**TMEM237 Transmembrane protein 237 in Homo sapiens**

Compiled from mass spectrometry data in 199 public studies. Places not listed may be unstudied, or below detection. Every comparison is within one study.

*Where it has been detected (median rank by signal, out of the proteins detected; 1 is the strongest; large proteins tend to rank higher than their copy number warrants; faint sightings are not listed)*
- tumor pericytes: no. 970 of 5600 (1 study)
- 1321N1 cells: no. 2500 of 11000 (1 study)
- skin fibroblasts: no. 2000 of 6800 (2 studies, 1500 to 2500)
- soleus muscle: no. 2100 of 5800 (1 study)
- Hs 578T cells: no. 2100 of 5800 (1 study)
- OV231 cells: no. 2400 of 7200 (1 study)
- HFE145 cells: no. 1400 of 2400 (1 study)
- T-REx-293 cells: no. 3000 of 8900 (1 study)
- blood: no. 1900 of 3400 (1 study)
- dermal fibroblasts: no. 2800 of 6700 (2 studies, 1900 to 3600)
- DAOY cells: no. 2900 of 7000 (1 study)
- T2 cells: no. 2400 of 4700 (1 study)
- hepatic stellate cells: no. 3000 of 6400 (1 study)
- SK-MEL-28 cells: no. 4100 of 11000 (1 study)
- KM12 cells: no. 3200 of 6700 (1 study)
- OV81.2 cells: no. 3400 of 7200 (1 study)
- PEO1 cells: no. 3200 of 6300 (1 study)
- BT-20 cells: no. 3700 of 8100 (1 study)
- 1BR3-hTERT cells: no. 3500 of 7400 (1 study)
- kidney tubular epithelial cells: no. 3900 of 9200 (1 study)
- Huh7 cells (Homo sapiens with Severe acute respiratory syndrome coronavirus 2): no. 3600 of 7600 (1 study)
- HMC3 cells: no. 3700 of 8100 (2 studies, 2500 to 5000)
- Huh7 cells: no. 3600 of 7500 (8 studies, middle half 3400 to 4100)
- valve interstitial cells: no. 3700 of 7600 (1 study)
- astrocytes: no. 3200 of 5600 (1 study)
- Huh7 cells (Homo sapiens with MERS coronavirus): no. 3500 of 6900 (1 study)
- Flp-In T-REx 293 cells: no. 3900 of 8300 (1 study)
- bone marrow mesenchymal stem cells: no. 3600 of 7100 (1 study)
- SW620 cells: no. 3500 of 6500 (1 study)
- HFFF2 cells: no. 3600 of 6700 (1 study)
- astrocytes (Homo sapiens with Severe acute respiratory syndrome coronavirus 2): no. 3300 of 5600 (1 study)
- osteoblasts: no. 3800 of 7100 (1 study)
- SK-N-BE(2) cells: no. 3900 of 7600 (1 study)
- AC16 cells: no. 3600 of 6500 (2 studies, 3600 to 3700)
- N/TERT-1 keratinocytes: no. 3800 of 6900 (1 study)
- aortic smooth muscle cells: no. 3300 of 5300 (1 study)
- nasal epithelium ALI culture: no. 3000 of 4300 (1 study)
- astrocytes (Homo sapiens with Human immunodeficiency virus 1 with Severe acute respiratory syndrome coronavirus 2): no. 3400 of 5600 (1 study)
- NCI-H2030 cells: no. 3500 of 5600 (2 studies, 3300 to 3600)
- SNU-C5 cells: no. 4100 of 8000 (1 study)
- SNU-C5 cells (Homo sapiens with Escherichia coli): no. 4400 of 9100 (1 study)
- A673 cells: no. 3700 of 6300 (1 study)
- U-87 MG cells: no. 4200 of 7900 (2 studies, 3700 to 4800)
- Ramos cells: no. 4000 of 6800 (1 study)
- SUM159PT cells: no. 4100 of 7200 (1 study)
- K029A cells: no. 3900 of 6600 (1 study)
- fibroblasts: no. 4100 of 7200 (2 studies)
- 293T cells: no. 4200 of 7600 (1 study)
- 293T cells (Homo sapiens with Severe acute respiratory syndrome coronavirus 2): no. 4200 of 7600 (1 study)
- mesenchymal stem cells: no. 4100 of 6900 (2 studies, 3200 to 4900)
- HT-1080 cells: no. 4600 of 8500 (2 studies, 4400 to 4700)
- hTERT RPE-1 cells: no. 4400 of 7800 (2 studies, 4200 to 4600)
- melanoma cells: no. 4300 of 7400 (1 study)
- liver sinusoidal endothelial cells: no. 4100 of 6800 (1 study)
- TIG-3 cells: no. 4100 of 6700 (1 study)
- Jurkat cells: no. 4300 of 7500 (3 studies, 3800 to 6100)
- KYSE-270 cells: no. 4500 of 8300 (1 study)
- JJN-3 cells: no. 4600 of 8400 (1 study)
- cholangiocytes: no. 4300 of 7500 (1 study)
- HEK293 cells: no. 4600 of 8200 (4 studies, 4400 to 5500)
- osteosarcoma cells: no. 4300 of 7100 (1 study)
- LM2 cells: no. 4400 of 7400 (1 study)
- 22Rv1 cells: no. 4400 of 7300 (1 study)
- giant cell tumor of bone cells: no. 4300 of 7000 (1 study)
- CD4+ T cells: no. 4500 of 7700 (2 studies, 4200 to 4800)
- PC-3 cells: no. 4700 of 8300 (2 studies, 4400 to 5000)
- HEK293T cells: no. 4500 of 7300 (9 studies, middle half 1800 to 5100)
- induced pluripotent stem cells: no. 4700 of 7800 (8 studies, middle half 4600 to 5100)
- MDA-MB-468 cells: no. 5000 of 8800 (2 studies, 4600 to 5400)
- HCT116 cells: no. 4800 of 8100 (6 studies, 4000 to 6500)
- LNCaP cells: no. 5000 of 8800 (1 study)
- BT-549 cells: no. 4600 of 7500 (1 study)
- HepG2 cells: no. 4700 of 7800 (4 studies, 4000 to 6600)
- MCF-7 cells: no. 4700 of 7600 (4 studies, 3400 to 5100)
- H1299 cells: no. 4600 of 7500 (2 studies, 4300 to 5000)
- fibroblasts (Homo sapiens with Human betaherpesvirus 5): no. 4400 of 6900 (1 study)
- PANC-1 cells: no. 5000 of 8500 (2 studies, 4300 to 5700)
- OVCAR-3 cells: no. 5000 of 8700 (2 studies, 3300 to 6700)
- A549 cells: no. 4800 of 8000 (7 studies, 3800 to 6400)
- A549-ACE2 cells: no. 4300 of 6300 (1 study)
- A549 cells (Homo sapiens with Influenza A virus): no. 5100 of 8800 (2 studies, 4700 to 5500)
- BE(2)-C cells: no. 4700 of 7400 (1 study)
- PSN1 cells: no. 5200 of 8900 (1 study)
- A549-ACE2 cells (Homo sapiens with Severe acute respiratory syndrome coronavirus 2): no. 4400 of 6300 (1 study)
- Ishikawa cells: no. 4600 of 6800 (1 study)
- SH-SY5Y cells: no. 5200 of 8900 (2 studies, 4200 to 6300)
- prostate cancer cells: no. 5500 of 9600 (1 study)
- MFM223 and MDA-MB-231 cells: no. 4700 of 6900 (1 study)
- dermal microvascular endothelial cells: no. 4500 of 6500 (1 study)
- MIA PaCa-2 cells: no. 4700 of 6800 (3 studies, 4200 to 5900)
- ARPE-19 cells: no. 5200 of 8300 (1 study)
- mesangial cells: no. 4700 of 6800 (1 study)
- SU.86.86 cells: no. 5000 of 7900 (1 study)
- cultured breast cell line: no. 4700 of 6900 (1 study)
- foreskin fibroblasts: no. 5400 of 9000 (1 study)
- aortic endothelial cells: no. 5300 of 8600 (1 study)
- HAP1 cells: no. 5300 of 8600 (3 studies, 4800 to 6500)
- trophectoderm-like cells: no. 5400 of 8600 (1 study)
- MDA-MB-231 cells: no. 5700 of 9300 (4 studies, 3800 to 6400)
- U2OS cells: no. 5300 of 8000 (5 studies, 4200 to 6800)
- HFFF-TERT fibroblasts (Homo sapiens with Human betaherpesvirus 5): no. 5200 of 7800 (1 study)
- MCF7 and T47D cells: no. 5200 of 7400 (1 study)
- NCI-H929 cells: no. 5600 of 8500 (1 study)
- SEM cells: no. 5500 of 8100 (1 study)
- brain endothelial cells: no. 5700 of 8500 (1 study)
- embryonic stem cells: no. 5900 of 9000 (1 study)
- kidney endothelial cells: no. 5800 of 8500 (1 study)
- COR-L24 cells: no. 5800 of 8500 (1 study)
- HEK293 Flp-In cells: no. 5800 of 8400 (1 study)
- cultured cancer cells: no. 5800 of 8300 (1 study)
- embryoid bodies: no. 6300 of 9500 (1 study)
- NCI-H660 cells: no. 6600 of 9500 (1 study)
- iPSC-derived cardiomyocytes: no. 7300 of 11000 (1 study)

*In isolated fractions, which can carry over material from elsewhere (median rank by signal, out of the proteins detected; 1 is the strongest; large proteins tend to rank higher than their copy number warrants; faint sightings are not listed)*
- SH-SY5Y cells, cell surface: no. 340 of 2300 (1 study)
- myeloma cell lines, cell surface: no. 250 of 850 (1 study)
- REH cells, cell surface: no. 430 of 2300 (1 study)
- SUP-B15 cells, cell surface: no. 440 of 2300 (1 study)
- SEM cells, cell surface: no. 540 of 2400 (1 study)
- TOM-1 cells, cell surface: no. 540 of 2300 (1 study)
- AMO-1 cells, cell surface: no. 580 of 2600 (1 study)
- EBV B lymphoblastoid cells, cell surface: no. 600 of 2700 (1 study)
- KOPN-8 cells, cell surface: no. 530 of 2100 (1 study)
- NBL-S cells, plasma membrane: no. 830 of 4800 (1 study)
- T128 cells, cell surface: no. 630 of 2800 (1 study)
- A549 cells, early endosomes (Homo sapiens with Influenza A virus): no. 1100 of 7400 (1 study)
- SK-N-AS cells, plasma membrane: no. 850 of 4400 (1 study)
- L363 cells, cell surface: no. 700 of 3000 (1 study)
- RS4;11 cells, cell surface: no. 690 of 2400 (1 study)
- RPMI 8226 cells, cell surface: no. 930 of 3400 (1 study)
- HEK293T cells, extracellular vesicles: no. 1100 of 4200 (1 study)
- iPSC-derived cardiac fibroblast matrix, decellularized extracellular matrix: no. 1400 of 5700 (1 study)
- SH-SY5Y cells, plasma membrane: no. 1300 of 4600 (1 study)
- NLF cells, plasma membrane: no. 1300 of 4300 (1 study)
- NB-EBC1 cells, plasma membrane: no. 1300 of 5000 (1 study)
- neuroblastoma xenograft, plasma membrane: no. 1300 of 4400 (1 study)
- NGP cells, plasma membrane: no. 1500 of 5500 (1 study)
- A549 cells, late endosomes (Homo sapiens with Influenza A virus): no. 1900 of 7200 (1 study)
- glioblastoma cells, mitochondria-associated membranes: no. 2000 of 7500 (1 study)

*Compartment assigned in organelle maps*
- plasma membrane: U2OS cells, NCI-H322 cells, U251 cells, HEK293 cells, SGBS preadipocytes
- cytoplasm (UniProt gives membrane and cell projection): MRC-5 cells, fibroblasts
- endoplasmic reticulum: A549 cells

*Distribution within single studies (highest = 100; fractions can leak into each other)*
- autonomic ganglia cancer cell lines 100, upper aerodigestive tract cancer cell lines 66, central nervous system cancer cell lines 62, urinary tract cancer cells 50, down to large intestine cancer cell lines 21
- BT-549 cells 100, HCC1937 cells 68, HCC1187 cells 62, LCC2 cells 60, down to SK-BR-3 cells 43
- MDA-MB-157 cells 100, BT-20 cells 92, HCC38 cells 81, T47D cells 80, down to HCC1419 cells 46
- BT-549 cells 100, MDA-MB-468 cells 83, MDA-MB-453 cells 79, HCC2157 cells 59, down to HCC1937 cells 51
- REH cells cell surface 100, TOM-1 cells cell surface 83, SUP-B15 cells cell surface 78, EBV B lymphoblastoid cells cell surface 63, down to RS4;11 cells cell surface 24
- RPMI-7951 cells 100, SK-MEL-3 cells 86, SH-4 cells 75, SK-MEL-1 cells 64, down to A375 cells 13
- SK-N-AS cells 100, CAL-33 cells 69, HEK293T cells 38, Jurkat cells 32
- RPE1 cells 100, U2OS cells 78, HEK293T cells 55, HCT116 cells 54
- Huh7 cells 100, SNU-182 cells 97, HLE cells 73, HLF cells 53, down to SNU-387 cells 19
- Huh7 cells 100, SNU-182 cells 97, HLE cells 74, PH5CH-LTm cells 72, down to SNU-387 cells 19
- fractions of HEK293T cells: REEP5-positive ER membrane vesicles 100, microsomes 55, whole 24
- fractions of MDA-MB-231 cells: small extracellular vesicles 100, large extracellular vesicles 80, motile vesicles 62, blebbisomes 43

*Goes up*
- human ASC/TERT1 adipose-derived mesenchymal stem cells carrying an empty vector | osteogenic induction for 14 days vs growth medium (day 0), mock control cells | 2.6× (n=3)
- primary B cells isolated from human peripheral blood and cultured | EBV infection (4 days) vs uninfected | 2.1× (n=3)
- primary B cells isolated from human peripheral blood and cultured | EBV infection (28 days) vs uninfected | 2.8× (n=3)
- human HEK293T cells | cPDS vs untreated | 1.5× (n=5)
- human HepG2 cells | PRMT6 knockout vs none, both in JMJD5 knockout cells | 1.6× (n=3)
- human induced pluripotent stem cells differentiated into keratinocytes in culture | passage 0 vs day 17 of differentiation | 1.5× (n=5)
- human K562 leukemia cells | CDS2 knockout vs control sgRNA | 1.5× (n=4)
- lysosomes isolated by Lyso-IP from human K562 CRISPRi cells (total lysosomal extract) | ATP6V1E1 knockdown vs non-targeting control | 1.3× (n=3)
- human MCF7 breast cancer cells | long-term estrogen-deprived (LTED) cells in their own estrogen-free medium vs parental cells in normal medium | 2× (n=3)
- human OCI-Ly8 diffuse large B cell lymphoma cells | EZH2 inhibitor vs DMSO | 1.6× (n=4)
- human OCI-Ly8 diffuse large B cell lymphoma cells | DOT1L inhibitor plus EZH2 inhibitor vs DMSO | 1.9× (n=4)
- human pancreatic ductal adenocarcinoma cells | sotorasib plus JWJ-01-306 vs sotorasib alone (5 days) | 1.7× (n=3)
- human PaTu-8902 pancreatic cancer cells | 500 nM brequinar (7 days) vs DMSO | 1.9× (n=3)
- human PaTu-8902 pancreatic cancer cells | 5 uM brequinar (7 days) vs DMSO | 1.5× (n=3)
- in vitro differentiated human SGBS adipocytes | 10 µM TBBPA vs DMSO (8 days) | 1.6× (n=4)

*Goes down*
- human A549 cells | influenza A virus infection (18 h) vs mock | 1.5× (n=3)
- 10-week cortical organoids differentiated from human induced pluripotent stem cells vs human induced pluripotent stem cells (UCLiOO017-A-1 line) | cortical organoids (IDMA medium) vs undifferentiated iPSCs | quantified only in iPSC (n=3)
- embryoid bodies differentiated from human hi12 iPSCs vs human hi12 induced pluripotent stem cells | embryoid bodies vs iPSCs | 1.4× (n=3)
- human HCC827 lung adenocarcinoma cells | gefitinib-resistant HCC827/GR vs parental HCC827 | 12× (n=3)
- human HEK293T cells | chronic heat stress 39 °C for 4 days vs 37 °C, Hsp90α knockout | 1.5× (n=3)
- human HT29 colorectal cancer cells | PHD2 and GSTP1 double knockout vs control | 1.6× (n=3)
- human Huh7.5 hepatoma cells transduced with lentivirus | Zika virus infection vs mock, in empty-vector control cells | 2.5× (n=4)
- human Huh7.5 hepatoma cells transduced with lentivirus | dengue virus 2 infection vs mock, in empty-vector control cells | 3.2× (n=5)
- induced hepatocytes differentiated from human iPSCs in culture vs human induced pluripotent stem cells | induced hepatocytes vs iPSCs, both control | quantified only in iPSC control (n=5)
- human iPSC-derived endothelial cells vs human induced pluripotent stem cells | iPSC-derived endothelial cells (day 21) vs undifferentiated iPSCs | 3× (n=3)
- human KOLF2.1J iPSCs differentiated into neurons in culture | day 3 of neuronal differentiation vs undifferentiated iPSCs | 1.8× (n=5)
- human KOLF2.1J iPSCs differentiated into neurons in culture | day 7 of neuronal differentiation vs undifferentiated iPSCs | 4.1× (n=5)
- human KOLF2.1J iPSCs differentiated into neurons in culture | day 10 of neuronal differentiation vs undifferentiated iPSCs | 3.4× (n=5)
- human KOLF2.1J iPSCs differentiated into neurons in culture | day 14 of neuronal differentiation vs undifferentiated iPSCs | 4.6× (n=5)
- human KOLF2.1J iPSCs differentiated into neurons in culture | day 21 of neuronal differentiation vs undifferentiated iPSCs | 4.3× (n=5)
- human K029A melanoma cells | chronic BRAF-inhibitor resistant vs parental, both DMSO-treated | 2.1× (n=3)
- immortalized human KM155C25 skeletal muscle satellite cells | differentiation day 4 (96 h) vs proliferating myoblasts (day -1) | 1.3× (n=3)
- membrane proteins from human lung adenocarcinoma cell lines | CL1-5 cell line vs CL1-0 cell line | 2.3× (n=3)
- human ReNcell neural stem cells differentiated into neurons | day 8 vs day 0 of neuronal induction, 2D culture | 1.5× (n=2)
- in vitro differentiated human SGBS adipocytes | 10 µM TCBPS vs DMSO (4 days) | 2.3× (n=4)
- human SW1222 colorectal cancer cells | hypoxia vs normoxia, both at pH 6.4 | 2.3× (n=3)
- human SW1222 colorectal cancer cells | acidic pH 6.4 vs pH 7.4, both in hypoxia | 2.5× (n=3)
- human WI-38 fibroblast cells | aging vs control | 1.5×

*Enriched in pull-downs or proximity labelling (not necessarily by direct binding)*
- PhastID proximity-labeling streptavidin pull-downs from human A549 cells | wild-type KRAS PhastID pull-down vs no-bait control | quantified only in KRAS WT bait (n=3)
- PhastID proximity-labeling streptavidin pull-downs from human A549 cells | KRAS G12C PhastID pull-down vs no-bait control | quantified only in KRAS G12C bait (n=3)
- streptavidin pull-downs of biotinylated proteins from human ARPE-19 cells stably expressing BirA* fusions | TMEM98-BirA* pull-down vs BirA* alone | 6.7× (n=3)
- anti-HA pull-downs from human glioblastoma cells | CD47 pull-down vs control vector | quantified only in CD47 full length (n=3)
- BirA*-FLAG bait BioID streptavidin pull-downs from human Flp-In T-REx 293 cells | Kir2.1 wild-type BioID vs transmembrane control BioID | quantified only in Kir2.1 WT (n=3)
- streptavidin pull-downs of miniTurbo proximity labelling in human Flp-In T-REx 293 cells | LYN-miniTurbo pull-down vs GFP-miniTurbo, both DMSO | 12× (n=3)
- cell surface of human 293T cells | biotinylated glycoproteins vs non-biotinylated background, TECPR2 mutant cells | 57× (n=4)
- streptavidin pull-downs from ER membrane fractions of human HEK293T cells treated with oleic acid | TurboID-TMEM120A vs TurboID-NES | 5× (n=3)
- streptavidin pull-downs from human U87MG glioma cells | surface-biotinylated capture vs control capture, normoxia | quantified only in Surface normoxia (n=3)
- streptavidin pull-downs from human U87MG glioma cells | surface-biotinylated capture vs control capture, hypoxia | quantified only in Surface hypoxia (n=3)

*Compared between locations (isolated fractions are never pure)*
- Homo sapiens A549 cells | late vs early endosomes, infected without amphotericin B | 2.1× lower (n=3)
- Homo sapiens foreskin fibroblasts | nuclear vs cytoplasmic fraction, mock-infected | 11× higher (n=3)
- Homo sapiens | hepatic stellate cells vs hepatocytes | quantified only in Stellate cells (n=3)
- extracellular vesicles from conditioned medium of human Jurkat cells | 30,000 g pellet vs 10,000 g pellet | 1.6× higher (n=3)
- extracellular vesicles from conditioned medium of human Jurkat cells | 100,000 g pellet vs 10,000 g pellet | 1.9× higher (n=3)
- extracellular vesicles from human MDA-MB-231 breast cancer cells | MoVes vs small EVs | 1.6× lower (n=3)

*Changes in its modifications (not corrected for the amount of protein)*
- S104 phosphorylation (Q96Q45): human OVCAR5 ovarian cancer cells | cisplatin for 24 h vs untreated, V5-CT45 cells | 2.7× lower (n=4)
- S106 phosphorylation (Q96Q45): human BL-2 Burkitt lymphoma cells | 30 min anti-IgM stimulation vs unstimulated, both with DMSO solvent | 1.6× higher (n=2)
- S106 phosphorylation (Q96Q45): human D425 medulloblastoma cells | Prostetin (250 nM, 1 h) vs DMSO, both stimulated with bFGF | 1.3× lower (n=3)
- S106 phosphorylation (Q96Q45): human NCI-H358 lung cancer cells | MRTX1257 (72 h) vs DMSO | 1.5× lower (n=4)
- S106 phosphorylation (Q96Q45): human OVCAR5 ovarian cancer cells | cisplatin for 24 h vs untreated, V5-CT45 cells | quantified only in CT45 cisplatin 24h (n=4)
- S106 phosphorylation (Q96Q45): human retinal pigment epithelial cells | USP7 inhibitor (2 h) vs untreated | 1.6× higher (n=3)
- S106 phosphorylation (Q96Q45): human retinal pigment epithelial cells | USP7 inhibitor (4 h) vs untreated | 1.6× higher (n=2)
- S106 phosphorylation (Q96Q45): human retinal pigment epithelial cells | okadaic acid vs untreated | 2.7× higher (n=3)
- S205 phosphorylation (Q96Q45): human cardiac myocytes (HCM) in culture | 10% serum (10 min) vs untreated | 1.7× lower (n=4)
- S205 phosphorylation (Q96Q45): human DLD-1 cells | 10% serum (10 min) vs untreated | 1.7× lower (n=4)
- S25 phosphorylation (Q96Q45): human BT-474 cells | 10% serum (10 min) vs untreated | 2.4× lower (n=4)
- S49 phosphorylation (Q96Q45): human cardiac myocytes (HCM) in culture | 10% serum (10 min) vs untreated | 2.5× lower (n=4)
- S49 phosphorylation (Q96Q45): human DLD-1 cells | 10% serum (10 min) vs untreated | 1.5× lower (n=4)
- S49 phosphorylation (Q96Q45): human HaCaT cells | 10% serum (10 min) vs untreated | 1.7× lower (n=4)
- S49 phosphorylation (Q96Q45): human ML-1 cells | 10% serum (10 min) vs untreated | 2.2× lower (n=4)
- S49 phosphorylation (Q96Q45): human OVCAR5 ovarian cancer cells | cisplatin for 24 h vs untreated, V5-CT45 cells | 2.7× lower (n=4)
- S49 phosphorylation (Q96Q45): human RPE-1 retinal pigment epithelial cells | DYRK1A(WT)-SFB overexpression vs parental | 1.6× higher (n=4)
- S49 phosphorylation (Q96Q45): human RPE-1 retinal pigment epithelial cells | kinase-dead DYRK1A(K188R)-SFB vs wild-type DYRK1A-SFB overexpression | 1.5× lower (n=4)
- S5 phosphorylation (Q96Q45): human PANC-1 pancreatic carcinoma cells | vvDD-IL2 vaccinia virus infection vs mock | 1.5× higher (n=4)
- S62 phosphorylation (Q96Q45): human 59M ovarian cancer cells | CT45 siRNA vs control siRNA, untreated | 2.1× lower (n=4)
- S62 phosphorylation (Q96Q45): human 59M ovarian cancer cells | CT45 siRNA vs control siRNA, carboplatin | 1.5× lower (n=4)
- S62 phosphorylation (Q96Q45): human BL-2 Burkitt lymphoma cells | 30 min anti-IgM stimulation vs unstimulated, both with DMSO solvent | 1.7× higher (n=2)
- S62 phosphorylation (Q96Q45): human NCI-H358 lung cancer cells | MRTX1257 (72 h) vs DMSO | 1.5× lower (n=4)
- S62 phosphorylation (Q96Q45): human MCF-7 breast cancer cells | FGF4 (1 h) vs untreated | 1.9× higher (n=3)
- S62 phosphorylation (Q96Q45): human PANC-1 pancreatic carcinoma cells | vvDD-IL2 vaccinia virus infection vs mock | 1.4× higher (n=4)
- S62 phosphorylation (Q96Q45): human SW-480 colorectal adenocarcinoma cells | LB-100 (4 µM, 12 h) vs untreated | 1.9× higher (n=4)
- S97 phosphorylation (Q96Q45): human ML-1 cells | 10% serum (10 min) vs untreated | 4× lower (n=4)